== Lipid species in human Burkitt lymphoma cell lines ==

Burkitt lymphoma is a fast-growing B-cell cancer driven by MYC translocation; its cell lines grow in suspension. Lines from the Cancer Cell Line Encyclopedia were cultured untreated in RPMI 1640 with fetal bovine serum, and lipids were extracted with isopropanol and measured by targeted positive-mode LC-MS.

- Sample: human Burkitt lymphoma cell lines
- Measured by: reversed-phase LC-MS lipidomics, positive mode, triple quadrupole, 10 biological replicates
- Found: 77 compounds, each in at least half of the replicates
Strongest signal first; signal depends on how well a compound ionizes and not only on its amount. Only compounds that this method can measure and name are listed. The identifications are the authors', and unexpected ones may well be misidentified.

- PC 34:1
- PC 36:2
- PC 32:1
- PC 34:2
- SM 40:1;O2
- PC 36:1
- PC 36:4
- PC 32:0
- PC 38:5
- SM 34:1;O2
- PC 38:4
- PC 36:3
- SM with a 22:1 acyl chain
- PC 38:6
- TG 52:2
- SM with a 24:1 acyl chain
- LPC 16:0
- LPC 18:0
- LPC 20:3
- TG 56:8
- TG 50:1
- TG 54:5
- TG 54:3
- TG 52:1
- TG 54:2
- TG 56:5
- SM 34:2;O2
- TG 54:4
- TG 56:6
- DG 34:2
- TG 52:3
- TG 54:6
- PC 38:2
- TG 56:7
- TG 50:2
- TG 58:7
- LPC 20:4
- TG 58:8
- SM with a 14:0 acyl chain
- TG 58:6
- LPE 22:6
- LPC 18:1
- PC 40:6
- TG 48:1
- TG 56:4
- TG 52:4
- TG 56:3
- CE 18:1
- TG 52:5
- TG 54:7
- SM with a 24:0 acyl chain
- SM with a 18:1 acyl chain
- TG 48:2
- TG 50:0
- LPE 18:0
- DG 36:1
- DG 34:1
- SM with a 18:0 acyl chain
- TG 50:3
- TG 48:0
- CE 20:4
- TG 54:1
- TG 56:2
- LPE 18:1
- TG 46:1
- CE 18:2
- CE 22:6
- LPE 16:0
- LPE 20:4
- CE 16:1
- TG 46:0
- LPC 16:1
- CE 16:0
- LPC 22:6
- CE 20:5
- CE 20:3
- LPC 14:0

Polyunsaturated phosphatidylcholines such as PC 38:5 and PC 38:4 rank high, alongside the usual PC 34:1 and PC 36:2.